Dog bone marrow mesenchymal stem cell conditioned medium: 48 hours versus 14 hours of conditioning

Bone marrow mesenchymal stem cells from a healthy adult dog were cultured, and the medium they conditioned was collected after 14 and after 48 hours. The proteins in each medium were measured by label-free mass spectrometry. A longer conditioning time allows secreted proteins to build up, and it also lets proteins released from cells that die or break open collect in the medium.

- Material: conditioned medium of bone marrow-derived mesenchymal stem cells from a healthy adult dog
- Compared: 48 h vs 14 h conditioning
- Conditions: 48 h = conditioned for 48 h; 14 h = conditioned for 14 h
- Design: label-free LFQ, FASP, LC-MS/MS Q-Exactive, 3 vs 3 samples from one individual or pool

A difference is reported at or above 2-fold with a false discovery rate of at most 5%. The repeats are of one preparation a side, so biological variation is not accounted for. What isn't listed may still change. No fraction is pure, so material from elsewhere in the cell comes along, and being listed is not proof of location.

Of 495 proteins tested, 28 were higher and 19 lower in “48 h” than in “14 h”.

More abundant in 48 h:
- E2RMT2; 4-fold, 3/3 agree
- COL1A2 – Collagen alpha-2(I) chain; 2.7-fold, 3/3 agree
- CBX3 – Chromobox protein homolog 3; 2.6-fold, 3/3 agree
- P4HA1 – Prolyl 4-hydroxylase subunit alpha-1; 2.6-fold, 3/3 agree
- DKK3 – Dickkopf-related protein 3; 2.5-fold, 3/3 agree
- TIMP2 – Metalloproteinase inhibitor 2 from Canis lupus; 2.5-fold, 3/3 agree
- ERH – Enhancer of rudimentary homolog; 2.4-fold, 3/3 agree
- J9P7C4; 2.3-fold, 3/3 agree
- TPM3 – Tropomyosin alpha-3 chain; 2.3-fold, 3/3 agree
- CLSTN1 – Calsyntenin-1; 2.3-fold, 3/3 agree
- CLTA – Clathrin light chain A; 2.2-fold, 3/3 agree
- RSU1 – Ras suppressor protein 1; 2.2-fold, 3/3 agree
- RPLP2 – Large ribosomal subunit protein P2; 2.1-fold, 3/3 agree
- E2RNX7; 2.1-fold, 3/3 agree
- J9P0L0; 2.1-fold, 3/3 agree
- TMPO – Lamina-associated polypeptide 2, isoforms beta/gamma; 2.1-fold, 3/3 agree
- TPM2 – Tropomyosin beta chain; 2-fold, 3/3 agree
- MYL6 – Myosin light polypeptide 6; 2-fold, 3/3 agree

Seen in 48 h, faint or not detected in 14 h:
- EEF1B2 – Elongation factor 1-beta; 3/3 replicates
- NENF – Neudesin; 3/3 replicates
- MATN2 – Matrilin-2; 3/3 replicates
- J9P746; 3/3 replicates
- ACP1 – Low molecular weight phosphotyrosine protein phosphatase; 3/3 replicates
- SRSF2 – Serine/arginine-rich splicing factor 2; 3/3 replicates
- EIF3J – Eukaryotic translation initiation factor 3 subunit J; 3/3 replicates
- PLOD1 – Procollagen-lysine,2-oxoglutarate 5-dioxygenase 1; 3/3 replicates
- LTBP1 – Latent-transforming growth factor beta-binding protein 1; 3/3 replicates
- PRELP – Prolargin; 3/3 replicates

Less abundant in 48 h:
- EIF3A – Eukaryotic translation initiation factor 3 subunit A; 3.1-fold, 3/3 agree
- PTN – Pleiotrophin; 2.7-fold, 2/2 agree
- CCT3 – T-complex protein 1 subunit gamma; 2.6-fold, 3/3 agree
- RAC1 – Ras-related C3 botulinum toxin substrate 1 from Canis lupus; 2.4-fold, 3/3 agree
- J9PBN6; 2.4-fold, 3/3 agree
- ENO1 – Alpha-enolase; 2.3-fold, 3/3 agree
- ACLY – ATP-citrate synthase; 2.3-fold, 3/3 agree
- SYNCRIP – Heterogeneous nuclear ribonucleoprotein Q; 2.2-fold, 3/3 agree
- EEF1A1P5/EEF1A1 – Putative elongation factor 1-alpha-like 3; 2.2-fold, 3/3 agree
- PPP1CA – Serine/threonine-protein phosphatase PP1-alpha catalytic subunit from Canis lupus; 2.1-fold, 3/3 agree
- H4C1 – Histone H4; 2.1-fold, 3/3 agree
- HNRNPA1/HNRNPA1L2/HNRNPA1L3 – Heterogeneous nuclear ribonucleoprotein A1; 2.1-fold, 3/3 agree
- CLTC – Clathrin heavy chain 1; 2-fold, 3/3 agree

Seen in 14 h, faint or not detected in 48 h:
- HNRNPAB – Heterogeneous nuclear ribonucleoprotein A/B; 3/3 replicates
- PEBP1 – Phosphatidylethanolamine-binding protein 1 from Canis lupus; 3/3 replicates
- SPOCK2 – Testican-2; 3/3 replicates
- SRSF1 – Serine/arginine-rich splicing factor 1; 3/3 replicates
- UBE2I – SUMO-conjugating enzyme UBC9; 3/3 replicates
- PSMB3 – Proteasome subunit beta type-3; 3/3 replicates

Proteins higher after 48 hours include type I collagen, the collagen-modifying enzymes P4HA1 and PLOD1, and the secreted or matrix proteins TIMP2, DKK3, LTBP1, prolargin and matrilin-2, which fits a build-up of matrix and its processing machinery. Those lower include several hnRNPs, histone H4, alpha-enolase and translation factors, all of which are intracellular. Each time point is one medium sample from a single dog that was measured repeatedly, so the differences have not been replicated across cultures or donors.